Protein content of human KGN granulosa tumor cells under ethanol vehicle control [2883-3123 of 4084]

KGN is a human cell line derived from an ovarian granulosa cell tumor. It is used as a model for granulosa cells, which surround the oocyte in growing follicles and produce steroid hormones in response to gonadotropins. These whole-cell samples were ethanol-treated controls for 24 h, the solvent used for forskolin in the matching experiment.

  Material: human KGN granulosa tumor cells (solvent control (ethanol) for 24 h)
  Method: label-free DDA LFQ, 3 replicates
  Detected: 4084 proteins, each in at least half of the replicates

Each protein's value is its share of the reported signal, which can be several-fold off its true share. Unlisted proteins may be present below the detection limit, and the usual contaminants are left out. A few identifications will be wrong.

| rank | gene name | accession | description | amount (ppm) |
| --- | --- | --- | --- | --- |
| 2883 | ZFPL1 | O95159 | Zinc finger protein-like 1 | 17 |
| 2884 | ATM | Q13315 | Serine-protein kinase ATM | 17 |
| 2885 | KGD4 | P82909 | Alpha-ketoglutarate dehydrogenase component 4 | 17 |
| 2886 | KPNA1 | P52294 | Importin subunit alpha-5 | 17 |
| 2887 | OCRL | Q01968 | Inositol polyphosphate 5-phosphatase OCRL | 17 |
| 2888 | KDSR | Q06136 | 3-ketodihydrosphingosine reductase | 17 |
| 2889 | FKBP14 | Q9NWM8 | Peptidyl-prolyl cis-trans isomerase FKBP14 | 17 |
| 2890 | PCCB | P05166 | Propionyl-CoA carboxylase beta chain, mitochondrial | 16 |
| 2891 | BPGM | P07738 | Bisphosphoglycerate mutase | 16 |
| 2892 | DAG1 | Q14118 | Dystroglycan 1 | 16 |
| 2893 | CPSF3 | Q9UKF6 | Cleavage and polyadenylation specificity factor subunit 3 | 16 |
| 2894 | RPAP3 | Q9H6T3 | RNA polymerase II-associated protein 3 | 16 |
| 2895 | GLTP | Q9NZD2 | Glycolipid transfer protein | 16 |
| 2896 | CGGBP1 | Q9UFW8 | CGG triplet repeat-binding protein 1 | 16 |
| 2897 | RBM28 | Q9NW13 | RNA-binding protein 28 | 16 |
| 2898 | MYADM | Q96S97 | Myeloid-associated differentiation marker | 16 |
| 2899 | UBL4A | P11441 | Ubiquitin-like protein 4A | 16 |
| 2900 | FAM91A1 | Q658Y4 | Protein FAM91A1 | 16 |
| 2901 | DUSP12 | Q9UNI6 | Dual specificity protein phosphatase 12 | 16 |
| 2902 | EIF2B4 | Q9UI10 | Translation initiation factor eIF2B subunit delta | 16 |
| 2903 | PALM | O75781 | Paralemmin-1 | 16 |
| 2904 | RFC5 | P40937 | Replication factor C subunit 5 | 16 |
| 2905 | MKRN2 | Q9H000 | E3 ubiquitin-protein ligase makorin-2 | 16 |
| 2906 | LZTFL1 | Q9NQ48 | Leucine zipper transcription factor-like protein 1 | 16 |
| 2907 | ITCH | Q96J02 | E3 ubiquitin-protein ligase Itchy homolog | 16 |
| 2908 | TBC1D17 | Q9HA65 | TBC1 domain family member 17 | 16 |
| 2909 | NRM | Q8IXM6 | Nurim | 16 |
| 2910 | PGM2L1 | Q6PCE3 | Glucose 1,6-bisphosphate synthase | 16 |
| 2911 | NHERF2 | Q15599 | Na(+)/H(+) exchange regulatory cofactor NHE-RF2 | 16 |
| 2912 | EMC3 | Q9P0I2 | ER membrane protein complex subunit 3 | 16 |
| 2913 | COMMD8 | Q9NX08 | COMM domain-containing protein 8 | 16 |
| 2914 | AVEN | Q9NQS1 | Cell death regulator Aven | 16 |
| 2915 | MTMR6 | Q9Y217 | Phosphatidylinositol-3,5-bisphosphate 3-phosphatase MTMR6 | 16 |
| 2916 | PHIP | Q8WWQ0 | PH-interacting protein | 16 |
| 2917 | TTYH3 | Q9C0H2 | Protein tweety homolog 3 | 16 |
| 2918 | VPS18 | Q9P253 | Vacuolar protein sorting-associated protein 18 homolog | 16 |
| 2919 | METTL3 | Q86U44 | N(6)-adenosine-methyltransferase catalytic subunit METTL3 | 16 |
| 2920 | MRPL58 | Q14197 | Large ribosomal subunit protein mL62 | 16 |
| 2921 | PPIE | Q9UNP9 | Peptidyl-prolyl cis-trans isomerase E | 16 |
| 2922 | SPIN1 | Q9Y657 | Spindlin-1 | 16 |
| 2923 | CDC27 | P30260 | Cell division cycle protein 27 homolog | 16 |
| 2924 | TOP2A | P11388 | DNA topoisomerase 2-alpha | 16 |
| 2925 | FAM136A | Q96C01 | Protein FAM136A | 16 |
| 2926 | ZC3H14 | Q6PJT7 | Zinc finger CCCH domain-containing protein 14 | 16 |
| 2927 | DCP1A | Q9NPI6 | mRNA-decapping enzyme 1A | 16 |
| 2928 | MICU1 | Q9BPX6 | Calcium uptake protein 1, mitochondrial | 16 |
| 2929 | DRG2 | P55039 | Developmentally-regulated GTP-binding protein 2 | 16 |
| 2930 | JAGN1 | Q8N5M9 | Protein jagunal homolog 1 | 16 |
| 2931 | TMF1 | P82094 | TATA element modulatory factor | 16 |
| 2932 | SPECC1L | Q69YQ0 | Cytospin-A | 16 |
| 2933 | MRPS30 | Q9NP92 | Large ribosomal subunit protein mL65 | 16 |
| 2934 | EXOSC9 | Q06265 | Exosome complex component RRP45 | 16 |
| 2935 | NUBP2 | Q9Y5Y2 | Cytosolic Fe-S cluster assembly factor NUBP2 | 16 |
| 2936 | GABPA | Q06546 | GA-binding protein alpha chain | 16 |
| 2937 | MAD2L1 | Q13257 | Mitotic spindle assembly checkpoint protein MAD2A | 16 |
| 2938 | BIRC6 | Q9NR09 | Dual E2 ubiquitin-conjugating enzyme/E3 ubiquitin-protein ligase BIRC6 | 16 |
| 2939 | NUP58 | Q9BVL2 | Nucleoporin p58/p45 | 16 |
| 2940 | NDUFA6 | P56556 | NADH dehydrogenase [ubiquinone] 1 alpha subcomplex subunit 6 | 16 |
| 2941 | DHX38 | Q92620 | Pre-mRNA-splicing factor ATP-dependent RNA helicase PRP16 | 16 |
| 2942 | SLC35B2 | Q8TB61 | Adenosine 3'-phospho 5'-phosphosulfate transporter 1 | 16 |
| 2943 | WDR6 | Q9NNW5 | tRNA (34-2'-O)-methyltransferase regulator WDR6 | 16 |
| 2944 | POLR2I | P36954 | DNA-directed RNA polymerase II subunit RPB9 | 16 |
| 2945 | NDUFS7 | O75251 | NADH dehydrogenase [ubiquinone] iron-sulfur protein 7, mitochondrial | 16 |
| 2946 | AMPH | P49418 | Amphiphysin | 15 |
| 2947 | SERINC1 | Q9NRX5 | Serine incorporator 1 | 15 |
| 2948 | IPO8 | O15397 | Importin-8 | 15 |
| 2949 | FYTTD1 | Q96QD9 | UAP56-interacting factor | 15 |
| 2950 | SAMHD1 | Q9Y3Z3 | Deoxynucleoside triphosphate triphosphohydrolase SAMHD1 | 15 |
| 2951 | ARSB | P15848 | Arylsulfatase B | 15 |
| 2952 | DTX3L | Q8TDB6 | E3 ubiquitin-protein ligase DTX3L | 15 |
| 2953 | GCLC | P48506 | Glutamate--cysteine ligase catalytic subunit | 15 |
| 2954 | DNAJA3 | Q96EY1 | DnaJ homolog subfamily A member 3, mitochondrial | 15 |
| 2955 | PRKAB1 | Q9Y478 | 5'-AMP-activated protein kinase subunit beta-1 | 15 |
| 2956 | DERL2 | Q9GZP9 | Derlin-2 | 15 |
| 2957 | FXN | Q16595 | Frataxin, mitochondrial | 15 |
| 2958 | POLR2C | P19387 | DNA-directed RNA polymerase II subunit RPB3 | 15 |
| 2959 | DHFR | P00374 | Dihydrofolate reductase | 15 |
| 2960 | VAV2 | P52735 | Guanine nucleotide exchange factor VAV2 | 15 |
| 2961 | UBE3A | Q05086 | Ubiquitin-protein ligase E3A | 15 |
| 2962 | FAR1 | Q8WVX9 | Fatty acyl-CoA reductase 1 | 15 |
| 2963 | DDX50 | Q9BQ39 | ATP-dependent RNA helicase DDX50 | 15 |
| 2964 | YY1/YY2 | P25490 | Transcriptional repressor protein YY1 | 15 |
| 2965 | PEX19 | P40855 | Peroxisomal biogenesis factor 19 | 15 |
| 2966 | LIG3 | P49916 | DNA ligase 3 | 15 |
| 2967 | MRPS10 | P82664 | Small ribosomal subunit protein uS10m | 15 |
| 2968 | SLC39A14 | Q15043 | Metal cation symporter ZIP14 | 15 |
| 2969 | COBLL1 | Q53SF7 | Cordon-bleu protein-like 1 | 15 |
| 2970 | FZD6 | O60353 | Frizzled-6 | 15 |
| 2971 | VPS26C | O14972 | Vacuolar protein sorting-associated protein 26C | 15 |
| 2972 | THUMPD3 | Q9BV44 | tRNA (guanine(6)-N(2))-methyltransferase THUMP3 | 15 |
| 2973 | PPFIA1 | Q13136 | Liprin-alpha-1 | 15 |
| 2974 | TMX2 | Q9Y320 | Thioredoxin-related transmembrane protein 2 | 15 |
| 2975 | FOXRED1 | Q96CU9 | FAD-dependent oxidoreductase domain-containing protein 1 | 15 |
| 2976 | HDHD5 | Q9BXW7 | Haloacid dehalogenase-like hydrolase domain-containing 5 | 15 |
| 2977 | ACTR10 | Q9NZ32 | Actin-related protein 10 | 15 |
| 2978 | NDUFB6 | O95139 | NADH dehydrogenase [ubiquinone] 1 beta subcomplex subunit 6 | 15 |
| 2979 | CHAMP1 | Q96JM3 | Chromosome alignment-maintaining phosphoprotein 1 | 15 |
| 2980 | MVK | Q03426 | Mevalonate kinase | 15 |
| 2981 | SCAF8 | Q9UPN6 | SR-related and CTD-associated factor 8 | 15 |
| 2982 | NIT1 | Q86X76 | Deaminated glutathione amidase | 15 |
| 2983 | AKT1S1 | Q96B36 | Proline-rich AKT1 substrate 1 | 15 |
| 2984 | TMEM30A | Q9NV96 | Cell cycle control protein 50A | 15 |
| 2985 | RAD21 | O60216 | Double-strand-break repair protein rad21 homolog | 15 |
| 2986 | CALCOCO1 | Q9P1Z2 | Calcium-binding and coiled-coil domain-containing protein 1 | 15 |
| 2987 | ATL2 | Q8NHH9 | Atlastin-2 | 15 |
| 2988 | GAMT | Q14353 | Guanidinoacetate N-methyltransferase | 15 |
| 2989 | CARMIL1 | Q5VZK9 | F-actin-uncapping protein LRRC16A | 15 |
| 2990 | RBX1 | P62877 | E3 ubiquitin-protein ligase RBX1 | 15 |
| 2991 | SRGAP2 | O75044 | SLIT-ROBO Rho GTPase-activating protein 2 | 15 |
| 2992 | RBM12B | Q8IXT5 | RNA-binding protein 12B | 15 |
| 2993 | ISOC2 | Q96AB3 | Isochorismatase domain-containing protein 2 | 15 |
| 2994 | TMEM59 | Q9BXS4 | Transmembrane protein 59 | 15 |
| 2995 | DENND4C | Q5VZ89 | DENN domain-containing protein 4C | 15 |
| 2996 | CCDC22 | O60826 | Coiled-coil domain-containing protein 22 | 15 |
| 2997 | DDX24 | Q9GZR7 | ATP-dependent RNA helicase DDX24 | 15 |
| 2998 | LSM14A | Q8ND56 | Protein LSM14 homolog A | 15 |
| 2999 | SMPD1 | P17405 | Sphingomyelin phosphodiesterase | 15 |
| 3000 | TSPAN3 | O60637 | Tetraspanin-3 | 15 |
| 3001 | PREB | Q9HCU5 | Guanine nucleotide-exchange factor SEC12 | 15 |
| 3002 | RBM15 | Q96T37 | RNA-binding protein 15 | 15 |
| 3003 | CNOT3 | O75175 | CCR4-NOT transcription complex subunit 3 | 15 |
| 3004 | TRA2A | Q13595 | Transformer-2 protein homolog alpha | 15 |
| 3005 | LPCAT1 | Q8NF37 | Lysophosphatidylcholine acyltransferase 1 | 15 |
| 3006 | DCTPP1 | Q9H773 | dCTP pyrophosphatase 1 | 15 |
| 3007 | WASL | O00401 | Actin nucleation-promoting factor WASL | 15 |
| 3008 | PRKCI | P41743 | Protein kinase C iota type | 15 |
| 3009 | RWDD1 | Q9H446 | RWD domain-containing protein 1 | 15 |
| 3010 | NOTCH2 | Q04721 | Neurogenic locus notch homolog protein 2 | 15 |
| 3011 | INTS7 | Q9NVH2 | Integrator complex subunit 7 | 15 |
| 3012 | CCNY | Q8ND76 | Cyclin-Y | 15 |
| 3013 | ZPR1 | O75312 | Zinc finger protein ZPR1 | 15 |
| 3014 | ERI3 | O43414 | ERI1 exoribonuclease 3 | 15 |
| 3015 | NUDT1 | P36639 | Oxidized purine nucleoside triphosphate hydrolase | 15 |
| 3016 | MRPL22 | Q9NWU5 | Large ribosomal subunit protein uL22m | 15 |
| 3017 | GPX4 | P36969 | Phospholipid hydroperoxide glutathione peroxidase GPX4 | 15 |
| 3018 | MSI2 | Q96DH6 | RNA-binding protein Musashi homolog 2 | 15 |
| 3019 | PWP2 | Q15269 | Periodic tryptophan protein 2 homolog | 15 |
| 3020 | MAPKAPK2 | P49137 | MAP kinase-activated protein kinase 2 | 15 |
| 3021 | NIFK | Q9BYG3 | MKI67 FHA domain-interacting nucleolar phosphoprotein | 14 |
| 3022 | FADS3 | Q9Y5Q0 | Fatty acid desaturase 3 | 14 |
| 3023 | RBM27 | Q9P2N5 | RNA-binding protein 27 | 14 |
| 3024 | VAMP7 | P51809 | Vesicle-associated membrane protein 7 | 14 |
| 3025 | NRP1 | O14786 | Neuropilin-1 | 14 |
| 3026 | IGBP1 | P78318 | Immunoglobulin-binding protein 1 | 14 |
| 3027 | HECTD3 | Q5T447 | E3 ubiquitin-protein ligase HECTD3 | 14 |
| 3028 | DCTN6 | O00399 | Dynactin subunit 6 | 14 |
| 3029 | MRPS14 | O60783 | Small ribosomal subunit protein uS14m | 14 |
| 3030 | TMEM70 | Q9BUB7 | Transmembrane protein 70, mitochondrial | 14 |
| 3031 | ASCC2 | Q9H1I8 | Activating signal cointegrator 1 complex subunit 2 | 14 |
| 3032 | SERPINE1 | P05121 | Plasminogen activator inhibitor 1 | 14 |
| 3033 | OXA1L | Q15070 | Mitochondrial inner membrane protein OXA1L | 14 |
| 3034 | VPS25 | Q9BRG1 | Vacuolar protein-sorting-associated protein 25 | 14 |
| 3035 | IFIT3 | O14879 | Interferon-induced protein with tetratricopeptide repeats 3 | 14 |
| 3036 | CLCN7 | P51798 | H(+)/Cl(-) exchange transporter 7 | 14 |
| 3037 | XRCC1 | P18887 | DNA repair protein XRCC1 | 14 |
| 3038 | NOP16 | Q9Y3C1 | Nucleolar protein 16 | 14 |
| 3039 | NOL11 | Q9H8H0 | Nucleolar protein 11 | 14 |
| 3040 | LAS1L | Q9Y4W2 | Ribosomal biogenesis protein LAS1L | 14 |
| 3041 | SMNDC1 | O75940 | Survival of motor neuron-related-splicing factor 30 | 14 |
| 3042 | NIPBL | Q6KC79 | Nipped-B-like protein | 14 |
| 3043 | AUP1 | Q9Y679 | Lipid droplet-regulating VLDL assembly factor AUP1 | 14 |
| 3044 | POLDIP3 | Q9BY77 | Polymerase delta-interacting protein 3 | 14 |
| 3045 | SERF2 | P84101 | Small EDRK-rich factor 2 | 14 |
| 3046 | TBC1D13 | Q9NVG8 | TBC1 domain family member 13 | 14 |
| 3047 | TRIM22 | Q8IYM9 | E3 ubiquitin-protein ligase TRIM22 | 14 |
| 3048 | HTATSF1 | O43719 | 17S U2 SnRNP complex component HTATSF1 | 14 |
| 3049 | MVB12A | Q96EY5 | Multivesicular body subunit 12A | 14 |
| 3050 | RIMOC1 | A6NDU8 | RAB7A-interacting MON1-CCZ1 complex subunit 1 | 14 |
| 3051 | UTP15 | Q8TED0 | U3 small nucleolar RNA-associated protein 15 homolog | 14 |
| 3052 | ENDOD1 | O94919 | Endonuclease domain-containing 1 protein | 14 |
| 3053 | MRPL10 | Q7Z7H8 | Large ribosomal subunit protein uL10m | 14 |
| 3054 | MAGED1 | Q9Y5V3 | Melanoma-associated antigen D1 | 14 |
| 3055 | GTF2F1 | P35269 | General transcription factor IIF subunit 1 | 14 |
| 3056 | SMARCD2 | Q92925 | SWI/SNF-related matrix-associated actin-dependent regulator of chromatin subfamily D member 2 | 14 |
| 3057 | NDUFAF4 | Q9P032 | NADH dehydrogenase [ubiquinone] 1 alpha subcomplex assembly factor 4 | 14 |
| 3058 | ALG1 | Q9BT22 | Chitobiosyldiphosphodolichol beta-mannosyltransferase | 14 |
| 3059 | ARFIP2 | P53365 | Arfaptin-2 | 14 |
| 3060 | ZC3H15 | Q8WU90 | Zinc finger CCCH domain-containing protein 15 | 14 |
| 3061 | CDC42EP1 | Q00587 | Cdc42 effector protein 1 | 14 |
| 3062 | KLC4 | Q9NSK0 | Kinesin light chain 4 | 14 |
| 3063 | GCC2 | Q8IWJ2 | GRIP and coiled-coil domain-containing protein 2 | 14 |
| 3064 | CCDC93 | Q567U6 | Coiled-coil domain-containing protein 93 | 14 |
| 3065 | UPF2 | Q9HAU5 | Regulator of nonsense transcripts 2 | 14 |
| 3066 | ATP6V1D | Q9Y5K8 | V-type proton ATPase subunit D | 14 |
| 3067 | MCCC1 | Q96RQ3 | Methylcrotonoyl-CoA carboxylase subunit alpha, mitochondrial | 14 |
| 3068 | CHLSN | Q9BRJ6 | Protein cholesin | 14 |
| 3069 | CTIF | O43310 | CBP80/20-dependent translation initiation factor | 14 |
| 3070 | TGFB1 | P01137 | Transforming growth factor beta-1 proprotein | 14 |
| 3071 | TRAPPC12 | Q8WVT3 | Trafficking protein particle complex subunit 12 | 14 |
| 3072 | CYP20A1 | Q6UW02 | Cytochrome P450 20A1 | 14 |
| 3073 | SGSH | P51688 | N-sulphoglucosamine sulphohydrolase | 14 |
| 3074 | JUND | P17535 | Transcription factor JunD | 14 |
| 3075 | SLC20A1 | Q8WUM9 | Sodium-dependent phosphate transporter 1 | 14 |
| 3076 | GPT2 | Q8TD30 | Alanine aminotransferase 2 | 14 |
| 3077 | NQO2 | P16083 | Ribosyldihydronicotinamide dehydrogenase [quinone] | 14 |
| 3078 | REPS1 | Q96D71 | RalBP1-associated Eps domain-containing protein 1 | 14 |
| 3079 | OTUD4 | Q01804 | OTU domain-containing protein 4 | 14 |
| 3080 | MT-CO3 | P00414 | Cytochrome c oxidase subunit 3 | 13 |
| 3081 | HSPG2 | P98160 | Basement membrane-specific heparan sulfate proteoglycan core protein | 13 |
| 3082 | CREB1/ATF1 | P16220 | Cyclic AMP-responsive element-binding protein 1 | 13 |
| 3083 | THOC1 | Q96FV9 | THO complex subunit 1 | 13 |
| 3084 | RPP30 | P78346 | Ribonuclease P protein subunit p30 | 13 |
| 3085 | PBRM1 | Q86U86 | Protein polybromo-1 | 13 |
| 3086 | ABAT | P80404 | 4-aminobutyrate aminotransferase, mitochondrial | 13 |
| 3087 | MPG | P29372 | DNA-3-methyladenine glycosylase | 13 |
| 3088 | SMARCB1 | Q12824 | SWI/SNF-related matrix-associated actin-dependent regulator of chromatin subfamily B member 1 | 13 |
| 3089 | TMEM167A | Q8TBQ9 | Protein kish-A | 13 |
| 3090 | RETREG3 | Q86VR2 | Reticulophagy regulator 3 | 13 |
| 3091 | DCK | P27707 | Deoxycytidine kinase | 13 |
| 3092 | LRRC57 | Q8N9N7 | Leucine-rich repeat-containing protein 57 | 13 |
| 3093 | MTA1 | Q13330 | Metastasis-associated protein MTA1 | 13 |
| 3094 | ITPRIP | Q8IWB1 | Inositol 1,4,5-trisphosphate receptor-interacting protein | 13 |
| 3095 | CDS2 | O95674 | Phosphatidate cytidylyltransferase 2 | 13 |
| 3096 | TATDN1 | Q6P1N9 | Deoxyribonuclease TATDN1 | 13 |
| 3097 | KRR1 | Q13601 | KRR1 small subunit processome component homolog | 13 |
| 3098 | CETN2 | P41208 | Centrin-2 | 13 |
| 3099 | CLNS1A | P54105 | Methylosome subunit pICln | 13 |
| 3100 | ASF1A | Q9Y294 | Histone chaperone ASF1A | 13 |
| 3101 | LRRC1 | Q9BTT6 | Leucine-rich repeat-containing protein 1 | 13 |
| 3102 | PYGL | P06737 | Glycogen phosphorylase, liver form | 13 |
| 3103 | EGLN1 | Q9GZT9 | Egl nine homolog 1 | 13 |
| 3104 | MTR | Q99707 | Methionine synthase | 13 |
| 3105 | MAP2 | P11137 | Microtubule-associated protein 2 | 13 |
| 3106 | NTPCR | Q9BSD7 | Cancer-related nucleoside-triphosphatase | 13 |
| 3107 | FADD | Q13158 | FAS-associated death domain protein | 13 |
| 3108 | EXOSC6 | Q5RKV6 | Exosome complex component MTR3 | 13 |
| 3109 | MRRF | Q96E11 | Ribosome-recycling factor, mitochondrial | 13 |
| 3110 | GCA | P28676 | Grancalcin | 13 |
| 3111 | ANAPC7 | Q9UJX3 | Anaphase-promoting complex subunit 7 | 13 |
| 3112 | KSR1 | Q8IVT5 | Kinase suppressor of Ras 1 | 13 |
| 3113 | LARP4B | Q92615 | La-related protein 4B | 13 |
| 3114 | CAPN5 | O15484 | Calpain-5 | 13 |
| 3115 | MRPS18B | Q9Y676 | Small ribosomal subunit protein mS40 | 13 |
| 3116 | SRP19 | P09132 | Signal recognition particle 19 kDa protein | 13 |
| 3117 | DOCK11 | Q5JSL3 | Dedicator of cytokinesis protein 11 | 13 |
| 3118 | DSE | Q9UL01 | Dermatan-sulfate epimerase | 13 |
| 3119 | PCM1 | Q15154 | Pericentriolar material 1 protein | 13 |
| 3120 | ITFG1 | Q8TB96 | T-cell immunomodulatory protein | 13 |
| 3121 | GCDH | Q92947 | Glutaryl-CoA dehydrogenase, mitochondrial | 13 |
| 3122 | SYNJ2BP | P57105 | Synaptojanin-2-binding protein | 13 |
| 3123 | RNF14 | Q9UBS8 | E3 ubiquitin-protein ligase RNF14 | 13 |